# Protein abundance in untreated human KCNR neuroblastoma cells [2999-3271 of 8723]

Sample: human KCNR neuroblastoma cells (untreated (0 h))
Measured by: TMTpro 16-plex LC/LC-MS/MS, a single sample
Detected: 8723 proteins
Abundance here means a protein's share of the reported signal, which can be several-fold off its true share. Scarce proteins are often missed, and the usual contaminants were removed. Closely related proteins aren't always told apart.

Transcriptional enhancer factor TEF-1 (TEAD1) [P28347]: 39 ppm; Secretory carrier-associated membrane protein 1 (SCAMP1) [O15126]: 39 ppm; Testis-expressed protein 2 (TEX2) [Q8IWB9]: 39 ppm; 4'-phosphopantetheine phosphatase (B4DZX1): 39 ppm; Zinc finger protein 346 (ZNF346) [Q9UL40]: 39 ppm; E3 ubiquitin-protein ligase TRIM41 (TRIM41) [Q8WV44]: 39 ppm; RING-type E3 ubiquitin transferase (DKFZp434N1710) [Q9NT12]: 39 ppm; N-alpha-acetyltransferase 10 (NAA10) [P41227]: 39 ppm.
Neuronal vesicle trafficking-associated protein 2 (NSG2) [Q9Y328]: 39 ppm; Cytoplasmic FMR1-interacting protein (B3KWV6): 39 ppm; Ribosome production factor 1 (RPF1) [Q9H9Y2]: 39 ppm; Serine/threonine-protein phosphatase CPPED1 (CPPED1) [Q9BRF8]: 39 ppm; Cytoplasmic FMR1-interacting protein 1 (CYFIP1) [Q7L576]: 39 ppm; Coiled-coil domain-containing protein 50 (CCDC50) [Q8IVM0]: 39 ppm; Acyl-coenzyme A thioesterase 1 (ACOT1) [Q86TX2]: 39 ppm; Eukaryotic translation initiation factor 3 subunit K (EIF3K) [Q9UBQ5]: 39 ppm.
Ras GTPase-activating protein-binding protein 2 (G3BP2) [Q9UN86]: 39 ppm; Elongation factor Ts, mitochondrial (TSFM) [P43897]: 39 ppm; 4'-phosphopantetheine phosphatase (PANK4) [Q9NVE7]: 39 ppm; cDNA FLJ59542, highly similar to Sad1/unc-84-like protein 2 (B4DIU6): 39 ppm; Tryptophan--tRNA ligase, mitochondrial (WARS2) [Q9UGM6]: 39 ppm; Histone-lysine N-methyltransferase SETD7 (SETD7) [Q8WTS6]: 39 ppm; Polyglutamine-binding protein 1 (PQBP1) [O60828]: 39 ppm; pre-mRNA 3' end processing protein WDR33 (WDR33) [Q9C0J8]: 39 ppm.
Inhibitor of nuclear factor kappa-B kinase-interacting protein (IKBIP) [Q70UQ0]: 39 ppm; Histone-lysine N-methyltransferase NSD3 (NSD3) [Q9BZ95]: 39 ppm; RNA-binding protein 3 (RBM3) [P98179]: 39 ppm; Regulatory-associated protein of mTOR (RPTOR) [Q8N122]: 39 ppm; cDNA FLJ55508, highly similar to Sad1/unc-84-like protein 2 (B4E2A6): 39 ppm; Cytospin-A (SPECC1L) [Q69YQ0]: 39 ppm; cDNA FLJ26672 fis, clone MPG03403, highly similar to Ligatin (Hepatocellular carcinoma-associated antigen 56) (Q6ZP26): 39 ppm; Histone PARylation factor 1 (HPF1) [Q9NWY4]: 39 ppm.
SPATA31 subfamily H member 1 (C2orf16) [C9JG08]: 39 ppm; Chromodomain-helicase-DNA-binding protein 1 (CHD1) [O14646]: 39 ppm; Cyclin-dependent kinase 2 (CDK2) [P24941]: 39 ppm; RNA polymerase II subunit A C-terminal domain phosphatase (CTDP1) [Q9Y5B0]: 39 ppm; Proline-rich protein 12 (PRR12) [Q9ULL5]: 38 ppm; Poly(A)-specific ribonuclease PARN (PARN) [O95453]: 38 ppm; Complexin-3 (CPLX3) [Q8WVH0]: 38 ppm; Probable E3 ubiquitin-protein ligase HERC1 (HERC1) [Q15751]: 38 ppm.
WD40 repeat-containing protein SMU1 (SMU1) [Q2TAY7]: 38 ppm; Beta-adrenergic receptor kinase 1 (GRK2) [P25098]: 38 ppm; WAS protein family homolog 2 (WASH2P) [Q6VEQ5]: 38 ppm; Inositol polyphosphate-4-phosphatase type I A (INPP4A) [Q96PE3]: 38 ppm; DNA-directed RNA polymerase III subunit RPC4 (POLR3D) [P05423]: 38 ppm; Dual specificity mitogen-activated protein kinase kinase 4 (MAP2K4) [P45985]: 38 ppm; Ensconsin (MAP7) [Q14244]: 38 ppm; CAP-Gly domain-containing linker protein 2 (CLIP2) [Q9UDT6]: 38 ppm.
Spermatogenesis-associated protein 31H1 (SPATA31H1) [Q68DN1]: 38 ppm; Calcium/calmodulin-dependent protein kinase (B7Z2B0): 38 ppm; V-type proton ATPase subunit S1 (ATP6AP1) [Q15904]: 38 ppm; Frataxin, mitochondrial (FXN) [Q16595]: 38 ppm; L-2-hydroxyglutarate dehydrogenase, mitochondrial (L2HGDH) [Q9H9P8]: 38 ppm; RalBP1-associated Eps domain-containing protein 1 (REPS1) [Q96D71]: 38 ppm; Retrotransposon-like protein 1 (RTL1) [A6NKG5]: 38 ppm; F-box only protein 41 (FBXO41) [Q8TF61]: 38 ppm.
Seizure 6-like protein (SEZ6L) [Q9BYH1]: 38 ppm; Rootletin (CROCC) [Q5TZA2]: 38 ppm; Optineurin (OPTN) [Q96CV9]: 38 ppm; Ubiquitin-like domain-containing CTD phosphatase 1 (UBLCP1) [Q8WVY7]: 38 ppm; Phosphatidylinositol-3,5-bisphosphate 3-phosphatase MTMR2 (MTMR2) [Q13614]: 38 ppm; MICOS complex subunit MIC27 (APOOL) [Q6UXV4]: 38 ppm; Nuclear pore complex protein Nup160 (NUP160) [Q12769]: 38 ppm; Poly [ADP-ribose] polymerase 2 (PARP2) [Q9UGN5]: 38 ppm.
Vacuolar protein sorting-associated protein 45 (VPS45) [Q9NRW7]: 38 ppm; DNA-directed RNA polymerase III subunit RPC2 (POLR3B) [Q9NW08]: 38 ppm; Transcriptional regulator QRICH1 (QRICH1) [Q2TAL8]: 38 ppm; Serine/threonine-protein kinase MRCK alpha (CDC42BPA) [Q5VT25]: 38 ppm; 4-hydroxyphenylpyruvate dioxygenase-like protein (HPDL) [Q96IR7]: 38 ppm; Receptor protein-tyrosine kinase (A0A0B4J203): 38 ppm; Probable arginine--tRNA ligase, mitochondrial (RARS2) [Q5T160]: 38 ppm; SWI/SNF-related matrix-associated actin-dependent regulator of chromatin subfamily B member 1 (SMARCB1) [Q12824]: 38 ppm.
ADP-ribosylation factor GTPase-activating protein 1 (ARFGAP1) [Q8N6T3]: 38 ppm; Large ribosomal subunit protein uL11m (MRPL11) [Q9Y3B7]: 38 ppm; Activating signal cointegrator 1 complex subunit 3 (ASCC3) [Q8N3C0]: 38 ppm; REST corepressor 3 (RCOR3) [Q9P2K3]: 38 ppm; Protein kinase C epsilon type (PRKCE) [Q02156]: 38 ppm; E3 ubiquitin-protein ligase RNF113A (RNF113A) [O15541]: 38 ppm; NF-kappa-B essential modulator (IKBKG) [Q9Y6K9]: 38 ppm; Exosome complex component CSL4 (EXOSC1) [Q9Y3B2]: 38 ppm.
Nuclear pore complex protein Nup50 (NUP50) [Q9UKX7]: 38 ppm; Zinc finger protein 512B (ZNF512B) [Q96KM6]: 38 ppm; Cathepsin B (CTSB) [P07858]: 38 ppm; SWI/SNF-related matrix-associated actin-dependent regulator of chromatin subfamily D member 1 (SMARCD1) [Q96GM5]: 38 ppm; U6 snRNA-associated Sm-like protein LSm6 (LSM6) [P62312]: 38 ppm; Cytochrome c oxidase subunit 7A2-like, mitochondrial (COX7A2L) [O14548]: 38 ppm; Phosphorylated adapter RNA export protein (PHAX) [Q9H814]: 38 ppm; Beta-hexosaminidase subunit alpha (HEXA) [P06865]: 38 ppm.
Protein CIP2A (CIP2A) [Q8TCG1]: 38 ppm; Negative elongation factor C/D (NELFCD) [Q8IXH7]: 38 ppm; Centriolar coiled-coil protein of 110 kDa (CCP110) [O43303]: 38 ppm; UAP56-interacting factor (FYTTD1) [Q96QD9]: 38 ppm; Elongator complex protein 1 (ELP1) [O95163]: 38 ppm; Probable ATP-dependent RNA helicase DDX59 (DDX59) [Q5T1V6]: 38 ppm; Lysine-rich nucleolar protein 1 (KNOP1) [Q1ED39]: 38 ppm; Extended synaptotagmin-1 (ESYT1) [Q9BSJ8]: 38 ppm.
Protein-tyrosine kinase 6 (PTK6) [Q13882]: 38 ppm; E3 ubiquitin-protein ligase HECTD3 (HECTD3) [Q5T447]: 38 ppm; 2-oxoadipate dehydrogenase complex component E1 (DHTKD1) [Q96HY7]: 38 ppm; Origin recognition complex subunit 2 (ORC2) [Q13416]: 38 ppm; Prostaglandin F2 receptor negative regulator (PTGFRN) [Q9P2B2]: 38 ppm; Syntaxin-12 (STX12) [Q86Y82]: 37 ppm; Isocitrate dehydrogenase [NAD] subunit gamma, mitochondrial (IDH3G) [P51553]: 37 ppm; DNA/RNA-binding protein KIN17 (KIN) [O60870]: 37 ppm.
Mediator of RNA polymerase II transcription subunit 17 (MED17) [Q9NVC6]: 37 ppm; CDGSH iron-sulfur domain-containing protein 3, mitochondrial (CISD3) [P0C7P0]: 37 ppm; ATP-binding cassette sub-family F member 3 (ABCF3) [Q9NUQ8]: 37 ppm; 4-trimethylaminobutyraldehyde dehydrogenase (ALDH9A1) [P49189]: 37 ppm; Serine/threonine-protein kinase TAO3 (TAOK3) [Q9H2K8]: 37 ppm; Cleavage and polyadenylation specificity factor subunit 3 (CPSF3) [Q9UKF6]: 37 ppm; Splicing regulatory glutamine/lysine-rich protein 1 (SREK1) [Q8WXA9]: 37 ppm; Centrosome-associated protein 350 (CEP350) [Q5VT06]: 37 ppm.
ATP synthase F(0) complex subunit j, mitochondrial (ATP5MJ) [P56378]: 37 ppm; FSD1-like protein (FSD1L) [Q9BXM9]: 37 ppm; Deoxyribonuclease TATDN1 (TATDN1) [Q6P1N9]: 37 ppm; Leucine-rich repeat-containing protein 57 (LRRC57) [Q8N9N7]: 37 ppm; Rab3 GTPase-activating protein catalytic subunit (RAB3GAP1) [Q15042]: 37 ppm; Zinc finger protein 292 (ZNF292) [O60281]: 37 ppm; Uncharacterized protein DOCK8-AS1 (DOCK8-AS1) [Q5T8R8]: 37 ppm; Chromodomain-helicase-DNA-binding protein 6 (CHD6) [Q8TD26]: 37 ppm.
Terminal uridylyltransferase 4 (TUT4) [Q5TAX3]: 37 ppm; Integrin beta-5 (ITGB5) [P18084]: 37 ppm; Histone lysine demethylase PHF8 (PHF8) [Q9UPP1]: 37 ppm; Transcription initiation factor TFIID subunit 7 (TAF7) [Q15545]: 37 ppm; Zinc finger MYM-type protein 3 (ZMYM3) [Q14202]: 37 ppm; Actin-related protein 2 (ACTR2) [P61160]: 37 ppm; Helicase SRCAP (SRCAP) [Q6ZRS2]: 37 ppm; Serine/threonine-protein phosphatase 6 regulatory subunit 3 (PPP6R3) [Q5H9R7]: 37 ppm.
H-2K binding factor-2 (KBF2) [Q14663]: 37 ppm; Myc box-dependent-interacting protein 1 (BIN1) [O00499]: 37 ppm; Serine/threonine-protein kinase PAK 3 (PAK3) [O75914]: 37 ppm; PIH1 domain-containing protein 1 (PIH1D1) [Q9NWS0]: 37 ppm; Lys-63-specific deubiquitinase BRCC36 (BRCC3) [P46736]: 37 ppm; U3 small nucleolar ribonucleoprotein protein IMP3 (IMP3) [Q9NV31]: 37 ppm; Mitotic checkpoint serine/threonine-protein kinase BUB1 beta (BUB1B) [O60566]: 37 ppm; Ribosome biogenesis protein SLX9 homolog (SLX9) [Q9NSI2]: 37 ppm.
Peflin (PEF1) [Q9UBV8]: 37 ppm; Sorting nexin-2 (SNX2) [O60749]: 37 ppm; Alpha-taxilin (TXLNA) [P40222]: 37 ppm; Carbonyl reductase [NADPH] 3 (CBR3) [O75828]: 37 ppm; Nucleoporin SEH1 (SEH1L) [Q96EE3]: 37 ppm; Nucleolysin TIAR (TIAL1) [Q01085]: 37 ppm; Sorting and assembly machinery component 50 homolog (SAMM50) [Q9Y512]: 37 ppm; Endothelial differentiation-related factor 1 (EDF1) [O60869]: 37 ppm.
cDNA FLJ40670 fis, clone THYMU2020959, highly similar to Dynamin-2 (B3KUU8): 37 ppm; Protein KRI1 homolog (KRI1) [Q8N9T8]: 37 ppm; Voltage-gated monoatomic cation channel TMEM109 (TMEM109) [Q9BVC6]: 37 ppm; Ribosomal RNA small subunit methyltransferase NEP1 (EMG1) [Q92979]: 37 ppm; AF4/FMR2 family member 4 (AFF4) [Q9UHB7]: 37 ppm; Coagulation factor XIII A chain (F13A1) [P00488]: 37 ppm; Ribosomal protein S6 kinase alpha-1 (RPS6KA1) [Q15418]: 37 ppm; AT-rich interactive domain-containing protein 1B (ARID1B) [A0A3F2YNW7]: 37 ppm.
High affinity cationic amino acid transporter 1 (SLC7A1) [P30825]: 37 ppm; Pitrilysin metalloproteinase 1 (B4DRW8): 37 ppm; Kinesin-like protein KIF18A (KIF18A) [Q8NI77]: 37 ppm; Rho guanine nucleotide exchange factor 12 (ARHGEF12) [Q9NZN5]: 37 ppm; Proline-rich protein 11 (PRR11) [Q96HE9]: 37 ppm; Myelin transcription factor 1 (MYT1) [Q01538]: 36 ppm; Ubiquitin-conjugating enzyme E2 T (UBE2T) [Q9NPD8]: 36 ppm; Transcription elongation factor, mitochondrial (TEFM) [Q96QE5]: 36 ppm.
Translin-associated protein X (TSNAX) [Q99598]: 36 ppm; Oxysterol-binding protein 1 (OSBP) [P22059]: 36 ppm; Protein FAM3C (FAM3C) [Q92520]: 36 ppm; Peroxisomal biogenesis factor 19 (PEX19) [P40855]: 36 ppm; Diphosphoinositol polyphosphate phosphohydrolase 3-beta (NUDT11) [Q96G61]: 36 ppm; Splicing factor ESS-2 homolog (ESS2) [Q96DF8]: 36 ppm; Serine/threonine-protein phosphatase 2A activator (PTPA) [Q15257]: 36 ppm; Ceramide synthase 2 (CERS2) [Q96G23]: 36 ppm.
PHD finger protein 3 (PHF3) [Q92576]: 36 ppm; Serine/threonine-protein phosphatase 4 regulatory subunit 1 (PPP4R1) [Q8TF05]: 36 ppm; Protein kinase C and casein kinase substrate in neurons protein 3 (PACSIN3) [Q9UKS6]: 36 ppm; Tyrosine-protein kinase Yes (YES1) [P07947]: 36 ppm; PDZ and LIM domain protein 4 (PDLIM4) [P50479]: 36 ppm; PDZ and LIM domain protein 1 (PDLIM1) [O00151]: 36 ppm; YTH domain-containing family protein 1 (YTHDF1) [Q9BYJ9]: 36 ppm; DmX-like protein 2 (DMXL2) [Q8TDJ6]: 36 ppm.
Galactokinase (GALK1) [P51570]: 36 ppm; tRNA (guanine(37)-N(1))-methyltransferase (TRMT5) [Q32P41]: 36 ppm; Nucleoporin p54 (NUP54) [Q7Z3B4]: 36 ppm; DNA polymerase subunit gamma-1 (POLG) [P54098]: 36 ppm; A-kinase anchor protein 17A (AKAP17A) [Q02040]: 36 ppm; SEC14 domain and spectrin repeat-containing protein 1 (SESTD1) [Q86VW0]: 36 ppm; Palmitoyl-protein thioesterase ABHD10, mitochondrial (ABHD10) [Q9NUJ1]: 36 ppm; Guanine nucleotide-binding protein G(I)/G(S)/G(O) subunit gamma-12 (GNG12) [Q9UBI6]: 36 ppm.
E1A-binding protein p400 (EP400) [Q96L91]: 36 ppm; Charged multivesicular body protein 2b (CHMP2B) [Q9UQN3]: 36 ppm; Alpha-1,2-mannosyltransferase ALG9 (ALG9) [Q9H6U8]: 36 ppm; rRNA methyltransferase 3, mitochondrial (MRM3) [Q9HC36]: 36 ppm; Vacuolar protein-sorting-associated protein 25 (VPS25) [Q9BRG1]: 36 ppm; Glutamine and serine-rich protein 1 (QSER1) [A0A3B3IRW6]: 36 ppm; NADH dehydrogenase [ubiquinone] iron-sulfur protein 8, mitochondrial (NDUFS8) [O00217]: 36 ppm; SR-related and CTD-associated factor 4 (SCAF4) [O95104]: 36 ppm.
Spliceosome-associated protein CWC15 homolog (CWC15) [Q9P013]: 36 ppm; Aladin (AAAS) [Q9NRG9]: 36 ppm; Diphosphoinositol polyphosphate phosphohydrolase 3-alpha (NUDT10) [Q8NFP7]: 36 ppm; Ribosome-releasing factor 2, mitochondrial (GFM2) [Q969S9]: 36 ppm; Tubulin-specific chaperone D (TBCD) [Q9BTW9]: 36 ppm; CDKN2AIP N-terminal-like protein (CDKN2AIPNL) [Q96HQ2]: 36 ppm; Leucine zipper transcription factor-like protein 1 (LZTFL1) [Q9NQ48]: 36 ppm; Telomere length regulation protein TEL2 homolog (TELO2) [Q9Y4R8]: 36 ppm.
Calcium/calmodulin-dependent protein kinase kinase 2 (CAMKK2) [Q96RR4]: 36 ppm; Tetratricopeptide repeat protein 27 (TTC27) [Q6P3X3]: 36 ppm; Beta-galactosidase (GLB1) [P16278]: 36 ppm; Serine/threonine-protein kinase TAO2 (TAOK2) [Q9UL54]: 36 ppm; Integrin alpha-V (ITGAV) [P06756]: 36 ppm; Lipopolysaccharide-responsive and beige-like anchor protein (LRBA) [P50851]: 36 ppm; DNA helicase (A0A494C100): 36 ppm; Transcriptional repressor CTCF (CTCF) [P49711]: 36 ppm.
Zinc finger protein 219 (ZNF219) [Q9P2Y4]: 36 ppm; N-acetylgalactosamine kinase (GALK2) [Q01415]: 36 ppm; Small ribosomal subunit protein mS25 (MRPS25) [P82663]: 36 ppm; Laminin subunit gamma-1 (LAMC1) [P11047]: 36 ppm; Nucleoporin NUP35 (NUP35) [Q8NFH5]: 36 ppm; Zinc finger ZZ-type and EF-hand domain-containing protein 1 (ZZEF1) [O43149]: 36 ppm; Calcium/calmodulin-dependent protein kinase type 1D (CAMK1D) [Q8IU85]: 36 ppm; Phosphopentomutase (PGM2) [Q96G03]: 35 ppm.
Liprin-alpha-1 (PPFIA1) [Q13136]: 35 ppm; LYR motif-containing protein 1 (LYRM1) [O43325]: 35 ppm; Haloacid dehalogenase-like hydrolase domain-containing protein 2 (HDHD2) [Q9H0R4]: 35 ppm; tRNA (adenine(58)-N(1))-methyltransferase catalytic subunit TRMT61A (TRMT61A) [Q96FX7]: 35 ppm; Thioredoxin-related transmembrane protein 2 (TMX2) [Q9Y320]: 35 ppm; Monocarboxylate transporter 1 (SLC16A1) [P53985]: 35 ppm; Transcription initiation factor TFIID subunit 1 (TAF1) [P21675]: 35 ppm; Spastin (SPAST) [Q9UBP0]: 35 ppm.
GTPase-activating protein and VPS9 domain-containing protein 1 (GAPVD1) [Q14C86]: 35 ppm; Ganglioside GM2 activator (GM2A) [P17900]: 35 ppm; NudC domain-containing protein 1 (NUDCD1) [Q96RS6]: 35 ppm; Prostaglandin reductase 3 (PTGR3) [Q8N4Q0]: 35 ppm; Rhomboid domain-containing protein 2 (RHBDD2) [Q6NTF9]: 35 ppm; Cofactor required for Sp1 transcriptional activation subunit 6 (A0A1W2PRB8): 35 ppm; GTP:AMP phosphotransferase AK3, mitochondrial (AK3) [Q9UIJ7]: 35 ppm; Sarcosine dehydrogenase, mitochondrial (SARDH) [Q9UL12]: 35 ppm.
Serine/threonine-protein phosphatase 6 regulatory subunit 1 (PPP6R1) [Q9UPN7]: 35 ppm; Triple functional domain protein (TRIO) [O75962]: 35 ppm; TIMELESS-interacting protein (TIPIN) [Q9BVW5]: 35 ppm; Zinc finger protein RFP (TRIM27) [P14373]: 35 ppm; Mitochondrial S-adenosylmethionine carrier protein (SLC25A26) [Q70HW3]: 35 ppm; Voltage-dependent L-type calcium channel subunit beta-1 (CACNB1) [Q02641]: 35 ppm; Neuron navigator 1 (NAV1) [Q8NEY1]: 35 ppm; Chromobox protein homolog 1 (CBX1) [P83916]: 35 ppm.
Double-stranded RNA-specific editase 1 (ADARB1) [P78563]: 35 ppm; C-Jun-amino-terminal kinase-interacting protein 3 (MAPK8IP3) [Q9UPT6]: 35 ppm; 18S rRNA (guanine-N(7))-methyltransferase (BUD23) [O43709]: 35 ppm; Kelch repeat and BTB domain-containing protein 11 (KBTBD11) [O94819]: 35 ppm; Origin recognition complex subunit 3 (ORC3) [Q9UBD5]: 35 ppm; Serine/arginine repetitive matrix protein 3 (SRRM3) [A6NNA2]: 35 ppm; Ketosamine-3-kinase (FN3KRP) [Q9HA64]: 35 ppm; Matrix-remodeling-associated protein 7 (MXRA7) [P84157]: 35 ppm.
MAP kinase-activated protein kinase 3 (MAPKAPK3) [Q16644]: 35 ppm; Hydroxysteroid dehydrogenase-like protein 2 (HSDL2) [Q6YN16]: 35 ppm; Large ribosomal subunit protein bL34m (MRPL34) [Q9BQ48]: 35 ppm; Splicing factor, arginine/serine-rich 19 (SCAF1) [Q9H7N4]: 35 ppm; Electroneutral sodium bicarbonate exchanger 1 (SLC4A8) [Q2Y0W8]: 35 ppm; Mitofusin-2 (MFN2) [O95140]: 35 ppm; Rho guanine nucleotide exchange factor 9 (ARHGEF9) [O43307]: 35 ppm; Exportin-4 (XPO4) [Q9C0E2]: 35 ppm.
Rab GTPase-activating protein 1-like, isoform 10 (RABGAP1L) [B7ZAP0]: 35 ppm; Vinexin (SORBS3) [O60504]: 35 ppm; Chromosome-associated kinesin KIF4B (KIF4B) [Q2VIQ3]: 35 ppm; Nurim (NRM) [Q8IXM6]: 35 ppm; Visinin-like protein 1 (VSNL1) [P62760]: 35 ppm; Protein SEC13 homolog (SEC13) [P55735]: 35 ppm; Importin-11 (IPO11) [Q9UI26]: 35 ppm; Mini-chromosome maintenance complex-binding protein (MCMBP) [Q9BTE3]: 35 ppm.
Ubiquitin carboxyl-terminal hydrolase 10 (USP10) [Q14694]: 35 ppm; Endosome/lysosome-associated apoptosis and autophagy regulator 1 (ELAPOR1) [Q6UXG2]: 35 ppm; Kinesin-like protein KIF1B (KIF1B) [O60333]: 35 ppm; Platelet-derived growth factor receptor beta (PDGFRB) [P09619]: 35 ppm; Tetratricopeptide repeat protein 17 (TTC17) [Q96AE7]: 35 ppm; Enhancer of mRNA-decapping protein 3 (EDC3) [Q96F86]: 35 ppm; Acyl-CoA-binding domain-containing protein 6 (ACBD6) [Q9BR61]: 35 ppm; Protein misato homolog 1 (MSTO1) [Q9BUK6]: 35 ppm.
Lon protease homolog 2, peroxisomal (LONP2) [Q86WA8]: 35 ppm.